SCO6484 – PAS domain-containing protein, Streptomyces coelicolor

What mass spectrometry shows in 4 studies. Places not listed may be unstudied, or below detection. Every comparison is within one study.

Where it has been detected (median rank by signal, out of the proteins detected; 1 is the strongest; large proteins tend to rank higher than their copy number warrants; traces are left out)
cultured cells  #1200 of 1900 (4 studies, 870 to 1400)

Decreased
strain 2H1I vs wild type — Streptomyces coelicolor colonies grown on SFM agar — 5.5-fold (n=3)
strain 8H1B vs wild type — Streptomyces coelicolor colonies grown on SFM agar — 1.6-fold (n=3)
strain 9H1A vs wild type — Streptomyces coelicolor colonies grown on SFM agar — 5.1-fold (n=3)